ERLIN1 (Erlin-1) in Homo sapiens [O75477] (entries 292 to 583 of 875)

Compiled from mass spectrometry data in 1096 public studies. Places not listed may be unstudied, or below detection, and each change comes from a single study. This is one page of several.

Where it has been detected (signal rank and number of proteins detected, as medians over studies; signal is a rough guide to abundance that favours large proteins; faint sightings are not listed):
RD cells (Homo sapiens with Enterovirus A71) [#1100 of 2600 (1 study)]
EOL-1 cells [#1700 of 5900 (1 study)]
iPSC-derived cardiac cells [#1900 of 6800 (1 study)]
granulosa cells [#1400 of 4000 (4 studies, 1100 to 1800)]
hTERT-BJ-5ta fibroblasts [#1100 of 2300 (1 study)]
HFF cells infected with parasites (Toxoplasma gondii with Homo sapiens) [#1400 of 4000 (1 study)]
SW1990 cells [#1900 of 7000 (1 study)]
breast [#1800 of 5900 (3 studies, 650 to 2700)]
HPAC cells [#1800 of 6100 (1 study)]
A375 cells [#1800 of 6000 (13 studies, middle half 1600 to 2600)]
SW1710 cells [#1200 of 2500 (1 study)]
THP-1 macrophages [#1700 of 5500 (6 studies, 790 to 1900)]
A375R cells [#1700 of 5600 (1 study)]
induced hepatocytes [#1800 of 5900 (1 study)]
BT-20 cells [#1800 of 6000 (2 studies)]
MO3.13 cells [#960 of 1700 (1 study)]
synovial fibroblasts [#1800 of 6000 (1 study)]
Caki-1 cells [#1100 of 2200 (1 study)]
diffuse intrinsic pontine glioma cells [#1400 of 3800 (1 study)]
SEM cells [#2100 of 8100 (1 study)]
MRC-5 cells [#1600 of 4700 (2 studies, 1300 to 1900)]
MCF7 and T47D cells [#2000 of 7400 (1 study)]
dermal microvascular endothelial cells [#1900 of 6700 (2 studies, 1400 to 2500)]
SIG-M5 cells [#1800 of 5800 (1 study)]
differentiated neural progenitor cells [#1800 of 5900 (1 study)]
Huh7 cells (Homo sapiens with Poliovirus) [#990 of 1800 (1 study)]
pancreatic neuroendocrine neoplasm [#2000 of 7000 (1 study)]
T47D cells [#1600 of 4700 (6 studies, 1100 to 2500)]
RMG-1 cells [#1200 of 2500 (1 study)]
NB4 cells [#1700 of 4900 (2 studies)]
dermal lymphatic endothelial cells [#1600 of 4600 (1 study)]
EGI-1 cells [#1800 of 5800 (1 study)]
SNU-423 cells [#1900 of 6600 (1 study)]
internal thoracic artery endothelial cells [#1300 of 3000 (1 study)]
THP-1 cells (Homo sapiens with Semliki Forest virus) [#1700 of 4900 (1 study)]
HK-2 cells [#1600 of 4600 (2 studies, 1200 to 2000)]
adipocytes [#1300 of 3000 (1 study)]
SNU-C5 cells [#2200 of 8000 (1 study)]
BJ fibroblasts [#1200 of 2500 (1 study)]
MCF10A cells [#1600 of 4500 (10 studies, middle half 1400 to 2000)]
NCI-H292 cells [#1900 of 6000 (1 study)]
cultured breast cell line [#2000 of 6900 (1 study)]
low-grade serous ovarian cancer cells [#1400 of 3400 (1 study)]
jejunal enteroids [#2000 of 6700 (1 study)]
HMEC-1 cells [#1400 of 3300 (1 study)]
tumor [#1900 of 6200 (1 study)]
RKO cells [#1900 of 5900 (7 studies, 970 to 4300)]
WM239A cells [#2100 of 7200 (1 study)]
thoracic aorta [#2000 of 6800 (1 study)]
colon [#1600 of 4300 (4 studies, 720 to 2300)]
HFF-1 cells (Homo sapiens with Monkeypox virus) [#1400 of 3000 (1 study)]
LN-18 cells [#1200 of 2300 (1 study)]
NALM-6 cells [#2200 of 8100 (1 study)]
adipose-derived stem cells [#1400 of 3100 (1 study)]
bone marrow mesenchymal stromal cells [#1700 of 4800 (2 studies, 1300 to 2100)]
brown adipocytes [#1400 of 3100 (1 study)]
GP2d cells [#2000 of 6200 (1 study)]
anus [#1300 of 2600 (1 study)]
SH-SY5Y cells [#2200 of 7500 (11 studies, middle half 1700 to 2400)]
MD55A3 cells [#2200 of 7700 (1 study)]
trophectoderm-like cells [#2300 of 8600 (1 study)]
telencephalic organoids [#1900 of 5900 (1 study)]
pancreatic duct-like organoids [#1800 of 5200 (2 studies, 1600 to 2000)]
A549-hACE2 cells (Homo sapiens with Severe acute respiratory syndrome coronavirus 2) [#2100 of 6700 (1 study)]
mammary xenograft tumor (Homo sapiens with Mus musculus) [#2300 of 8100 (1 study)]
iPSC-derived astrocytes (Homo sapiens with JC polyomavirus) [#2200 of 7600 (1 study)]
A549 cells (Homo sapiens with Simian adenovirus Y25 with Severe acute respiratory syndrome coronavirus 2) [#2000 of 6400 (1 study)]
foreskin fibroblasts [#1400 of 3000 (3 studies, 1100 to 1500)]
colorectal tumor [#1800 of 5100 (4 studies, 1100 to 2300)]
HT-29 cells [#2300 of 8300 (4 studies, 1300 to 3600)]
BJ-5ta cells [#2100 of 6400 (1 study)]
seminal vesicle [#1100 of 1800 (1 study)]
ovarian tumor [#2200 of 7300 (3 studies, 1600 to 3700)]
induced pluripotent stem cells [#2200 of 7300 (17 studies, middle half 1800 to 3100)]
pelvis [#1900 of 5400 (1 study)]
enteroids [#2000 of 6300 (1 study)]
A549-hACE2 cells [#2100 of 6700 (1 study)]
embryonic stem cells [#2200 of 7100 (6 studies, 1400 to 2400)]
ARPE-19 cells [#2100 of 6600 (2 studies, 1900 to 2300)]
myotubes [#1600 of 3700 (2 studies)]
iPSC-derived neural cells [#2400 of 8300 (1 study)]
glioma stem cells [#2400 of 8500 (2 studies, 1800 to 3000)]
786-O cells [#1200 of 2200 (1 study)]
SK-N-SH cells [#1500 of 3300 (1 study)]
pancreatic cancer cells [#2100 of 6300 (3 studies, 1700 to 2100)]
prefrontal cortex [#2400 of 8500 (1 study)]
nasal mucosa [#1600 of 4000 (1 study)]
double-positive cells [#2000 of 5800 (1 study)]
mesenchymal stem cells [#1800 of 4800 (4 studies, 720 to 1900)]
Huh7 cells (Homo sapiens with Zika virus) [#1100 of 1800 (1 study)]
SK-N-SH cells (Homo sapiens with Japanese encephalitis virus) [#1500 of 3200 (1 study)]
cardiac organoids [#1900 of 5000 (2 studies, 1400 to 2300)]
HEK293A cells [#1700 of 4400 (1 study)]
breast cell lines [#1300 of 2300 (1 study)]
C-28/I2 cells [#1600 of 3800 (1 study)]
SK-N-SH cells (Homo sapiens with West Nile virus) [#1500 of 3200 (1 study)]
HK-2 cells (Homo sapiens with Severe acute respiratory syndrome coronavirus 2) [#1700 of 4300 (1 study)]
RPTEC/TERT1 cells [#1400 of 2700 (1 study)]
HCT-15 cells [#2000 of 5900 (2 studies, 2000 to 2100)]
HBEC3-KT cells [#1800 of 4600 (1 study)]
SF188 cells [#1400 of 2800 (1 study)]
BE(2)-C cells [#2300 of 7400 (1 study)]
MEG-01 cells [#2300 of 7300 (2 studies, 2100 to 2500)]
SK-HEP-1 cells [#1600 of 3600 (1 study)]
iPSC-derived neurons [#2200 of 6900 (5 studies, 980 to 2600)]
LM2 cells [#2300 of 7400 (1 study)]
A-498 cells [#2300 of 7400 (1 study)]
2-cell embryo [#2100 of 6100 (1 study)]
limbal epithelial stem cells [#1800 of 4100 (1 study)]
bone marrow stromal stem cells [#1700 of 3700 (1 study)]
Huh1 cells [#2100 of 5900 (2 studies, 1700 to 2500)]
143B cells [#1900 of 4500 (1 study)]
SiHa cells (Homo sapiens with Human papillomavirus type 16) [#1700 of 3900 (1 study)]
WI-38 cells [#1400 of 2500 (1 study)]
SGBS preadipocytes [#1400 of 2600 (1 study)]
EBC-1 cells [#2000 of 5000 (2 studies, 1900 to 2000)]
MCF-7 cells [#2200 of 5900 (23 studies, middle half 1700 to 2900)]
skull [#2000 of 5100 (1 study)]
iPSC-derived retinal pigment epithelium [#2400 of 7600 (1 study)]
Hep3B2.1-7 cells [#2300 of 6600 (1 study)]
cytotrophoblast progenitor cells [#1500 of 2900 (1 study)]
lung [#2700 of 8800 (3 studies, 920 to 4400)]
NB1 cells [#2600 of 8300 (2 studies, 2100 to 3100)]
DLD-1 cells [#1900 of 4600 (7 studies, 810 to 2000)]
articular chondrocytes [#2400 of 7200 (1 study)]
ReN-derived astrocytes [#1400 of 2300 (1 study)]
SeAx cells [#1700 of 3500 (1 study)]
SK-N-BE(2) cells [#2300 of 6600 (2 studies, 2000 to 2700)]
OE19 cells [#1600 of 3200 (1 study)]
Mast97 cells [#2700 of 8700 (1 study)]
Patu-T cells [#1500 of 2800 (1 study)]
NCI-H660 cells [#2800 of 9500 (1 study)]
GAMG cells [#2400 of 7000 (2 studies, 1700 to 3100)]
retina [#1900 of 4100 (2 studies, 1000 to 2700)]
white matter [#1900 of 4100 (2 studies, 640 to 3100)]
embryoid bodies [#2500 of 7200 (1 study)]
Expi293F cells [#1700 of 3400 (1 study)]
lung microvascular endothelial cells [#2000 of 4600 (1 study)]
HBLAK cells [#1400 of 2400 (1 study)]
SU.86.86 cells [#2600 of 7900 (1 study)]
brain microvascular endothelial cells [#2100 of 5100 (4 studies, 1400 to 2700)]
MOLT-4 cells [#2200 of 5600 (2 studies, 2100 to 2300)]
pluripotent stem cells [#2200 of 5600 (1 study)]
cardiac fibroblasts [#1700 of 3200 (2 studies, 1600 to 1700)]
3D bone model [#1700 of 3300 (1 study)]
Kasumi-1 cells [#2000 of 4500 (3 studies, 1200 to 2900)]
SCC61 cells [#1700 of 3300 (1 study)]
iPSC-derived cardiomyocyte differentiation culture [#2000 of 4400 (1 study)]
monocyte-derived macrophages [#2200 of 5700 (6 studies, 660 to 2900)]
iPSC-derived neuronal cells [#2600 of 7600 (1 study)]
colon mucosa [#1900 of 4200 (3 studies, 1800 to 2000)]
iris [#1600 of 2800 (1 study)]
pancreatic tumor [#2700 of 8200 (2 studies, 2500 to 3000)]
HEK293 cells [#2400 of 6500 (38 studies, middle half 1800 to 3000)]
vertebra [#2300 of 5700 (1 study)]
lung tumor [#2300 of 5700 (4 studies, 1300 to 3200)]
OMM2.3 cells [#1700 of 3300 (1 study)]
BeWo b30 cells [#1700 of 3300 (1 study)]
T-REx-293 cells [#2500 of 7100 (2 studies, 2300 to 2800)]
epidermis [#1400 of 2200 (2 studies, 1300 to 1600)]
stratum corneum [#1800 of 3500 (1 study)]
osteosarcoma cells [#2600 of 7100 (1 study)]
BT40 cells [#2100 of 4600 (1 study)]
olfactory mucosa [#1800 of 3300 (1 study)]
neurons [#2300 of 5800 (1 study)]
OCI-AML3 cells [#2000 of 4300 (3 studies, 1700 to 2200)]
A2780 cells [#2600 of 7300 (3 studies, 2000 to 4400)]
cancer cell lines [#2600 of 6900 (2 studies, 2500 to 2600)]
carotid atherosclerotic plaque [#2000 of 4400 (1 study)]
iPSC-derived macrophages [#2100 of 4500 (4 studies, 1700 to 2400)]
bronchial epithelial cells [#2100 of 4600 (2 studies, 970 to 3200)]
A549 cells (Homo sapiens with Influenza B virus) [#2200 of 5300 (1 study)]
pancreatic β-like cell spheroids [#1500 of 2400 (1 study)]
K562 cells [#2600 of 6900 (13 studies, middle half 2400 to 3400)]
HEK293T cells (Homo sapiens with Severe acute respiratory syndrome coronavirus 2) [#2200 of 5200 (1 study)]
intestinal epithelial cell monolayers [#2300 of 5500 (1 study)]
intermediate monocytes [#2000 of 4100 (1 study)]
iPSC-derived cardiomyocytes [#2400 of 6100 (4 studies, 1500 to 3500)]
KG-1 cells [#2400 of 6000 (1 study)]
HEK293T cells [#2500 of 6200 (29 studies, middle half 2100 to 3100)]
blood [#1800 of 3400 (1 study)]
neuroepithelial stem cells [#1800 of 3200 (1 study)]
keratinocytes [#2000 of 4100 (6 studies, 830 to 2300)]
epidermal keratinocytes [#1800 of 3400 (2 studies, 1600 to 2000)]
sonicate fluid [#1600 of 2700 (1 study)]
esophagus [#2100 of 4600 (4 studies, 710 to 3700)]
pancreatic tumor epithelium [#1800 of 3200 (1 study)]
QH cells [#1900 of 3500 (1 study)]
22Rv1 cells [#2400 of 5600 (6 studies, 1100 to 3100)]
visceral adipose tissue [#1500 of 2400 (2 studies, 1500 to 1600)]
IGROV1 cells [#2300 of 5200 (1 study)]
bone marrow mesenchymal progenitor cells [#1900 of 3500 (1 study)]
CFPAC-1 cells [#1500 of 2300 (1 study)]
MDA-MB-231-LM2 cells [#2400 of 5600 (1 study)]
KG-1a cells [#2500 of 6000 (1 study)]
craniopharyngioma [#1900 of 3600 (1 study)]
pancreatic islets [#2400 of 5800 (2 studies, 1600 to 3300)]
kidney tubulointerstitium [#2600 of 6800 (1 study)]
N/TERT keratinocytes [#2200 of 4700 (1 study)]
CD4+ CAR-T cells [#2300 of 5100 (1 study)]
germinal vesicle oocytes [#2500 of 6000 (1 study)]
UM-UC-3 cells [#2100 of 4100 (2 studies, 1600 to 2600)]
OV81.2 cells [#2700 of 7200 (1 study)]
kidney [#2000 of 3700 (2 studies, 1900 to 2100)]
head and neck squamous cell carcinoma tumor [#3100 of 9200 (1 study)]
microglia [#2800 of 7200 (1 study)]
aortic valve [#2000 of 3800 (1 study)]
HAP1 cells [#2800 of 7100 (9 studies, middle half 2300 to 3400)]
KMS-34 cells [#2200 of 4700 (1 study)]
Ewing sarcoma cells [#2800 of 7300 (1 study)]
H1975 cells [#1800 of 3000 (1 study)]
right atrium [#2400 of 5200 (1 study)]
A549-ACE2 cells [#2500 of 5700 (3 studies, 2300 to 3100)]
iPSC-derived podocytes [#1900 of 3400 (1 study)]
myoblasts [#1900 of 3400 (1 study)]
NT2-D1 cells [#2300 of 5000 (1 study)]
cortical organoids [#2300 of 4800 (3 studies, 1700 to 3400)]
Jurkat cells [#2600 of 6200 (15 studies, middle half 2400 to 3100)]
Ewing sarcoma xenograft tumors (Homo sapiens with Mus musculus) [#2500 of 5600 (1 study)]
ABC-1 cells [#1900 of 3300 (1 study)]
low-grade serous ovarian carcinoma cell lines [#2500 of 5500 (1 study)]
iPSC-derived myoblasts [#2500 of 5700 (1 study)]
exocrine pancreas [#2500 of 5800 (2 studies, 2100 to 2900)]
neuroblastoma cells [#2100 of 3800 (1 study)]
Hs 766T cells [#1700 of 2700 (1 study)]
2102Ep cells [#1900 of 3200 (1 study)]
B cells [#2300 of 4900 (2 studies, 1200 to 3500)]
KYSE-270 cells [#3000 of 8300 (1 study)]
PL45 cells [#1700 of 2500 (1 study)]
medulloblastoma [#2900 of 7700 (2 studies, 2200 to 3700)]
olfactory neuroepithelial cells [#1800 of 2900 (1 study)]
KARPAS-45 cells [#2000 of 3400 (1 study)]
myoblasts (Homo sapiens with Zika virus) [#1900 of 3300 (1 study)]
CCRF-CEM cells [#2000 of 3600 (1 study)]
OVCAR-8 cells [#2700 of 6300 (2 studies, 1800 to 3600)]
esophageal epithelium [#1700 of 2500 (1 study)]
kidney tubular epithelial cells [#3300 of 9200 (1 study)]
MEL202 R625G-DEG cells [#3000 of 7900 (1 study)]
A549-ACE2 cells (Homo sapiens with Severe acute respiratory syndrome coronavirus 2) [#2600 of 5700 (3 studies, 2300 to 3000)]
melanoma tumor [#1800 of 2700 (1 study)]
OMM2.5 cells [#2000 of 3400 (1 study)]
tumor pericytes [#2600 of 5600 (1 study)]
LOUCY cells [#2100 of 3600 (1 study)]
ALL-SIL cells [#2000 of 3300 (1 study)]
kidney organoids [#2100 of 3800 (2 studies, 1800 to 2400)]
frontal cortex [#2500 of 5300 (2 studies, 930 to 4100)]
MUTZ-3 cells [#2200 of 4200 (1 study)]
ES-2 cells [#2400 of 4800 (1 study)]
A549-ACE2 cells (Homo sapiens with Severe acute respiratory syndrome-related coronavirus) [#2600 of 5700 (1 study)]
UT-7 cells [#2700 of 5900 (1 study)]
breast tumor [#2400 of 4600 (3 studies, 320 to 4400)]
tonsil [#2100 of 3600 (2 studies, 1500 to 2700)]
prostate cancer organoids [#3000 of 7100 (1 study)]
TT cells [#3200 of 8100 (1 study)]
peripheral blood mononuclear cells [#2800 of 6100 (4 studies, 1500 to 3000)]
lentoid bodies [#3300 of 8700 (1 study)]
HPB-ALL cells [#2000 of 3200 (1 study)]
meibomian gland carcinoma cells [#2200 of 3800 (1 study)]
myocardium [#2700 of 6000 (1 study)]
induced neurons [#3100 of 7600 (3 studies, 950 to 3300)]
placenta barrier model [#3000 of 7000 (1 study)]
mitral valve [#1900 of 3000 (1 study)]
LGG275 astrocytoma cells [#2600 of 5300 (1 study)]
frontal lobe [#1900 of 3000 (1 study)]
SCC13 cells [#2400 of 4400 (1 study)]
HMy2.C1R cells [#3200 of 7700 (1 study)]
patient-derived glioblastoma cells [#2300 of 4100 (1 study)]
PC-3 cells [#2700 of 5800 (8 studies, middle half 2100 to 3100)]
451Lu cells [#2300 of 4000 (1 study)]
iPS cells [#2200 of 3800 (4 studies, 2100 to 2400)]
CD4+ T cells [#3200 of 7700 (3 studies, 800 to 3500)]
RPMI-8226 cells [#2900 of 6200 (2 studies, 2300 to 3400)]
coronary artery smooth muscle cells [#2200 of 3600 (2 studies, 1900 to 2500)]
pleura [#2700 of 5500 (1 study)]
T cells [#2200 of 3600 (2 studies, 1900 to 2500)]
iPSC-derived midbrain dopaminergic neurons [#3000 of 6800 (2 studies, 2900 to 3100)]
PEER cells [#2100 of 3400 (1 study)]
imBMEP-A cells [#2200 of 3500 (1 study)]
BEAS-2B cells [#2600 of 5100 (2 studies, 1600 to 3700)]
skin mast cells [#2000 of 2900 (1 study)]
kidney cortex [#2500 of 4600 (2 studies, 2200 to 2900)]
H460 cells [#2600 of 4800 (2 studies, 1200 to 3900)]
MAST109 cells [#3500 of 8700 (1 study)]
subcutaneous adipose tissue [#2300 of 3900 (3 studies, 1500 to 2400)]
differentiated neurons [#2100 of 3200 (1 study)]
naive pluripotent stem cells [#2500 of 4300 (1 study)]
SET-2 cells [#2900 of 5900 (1 study)]
HEL92.1.7 cells [#2900 of 5800 (1 study)]
macrophages [#2400 of 3900 (1 study)]
pancreas [#3000 of 6300 (2 studies, 2700 to 3300)]
Ramos cells [#3100 of 6700 (2 studies, 2900 to 3400)]
brainstem organoids [#2100 of 3000 (1 study)]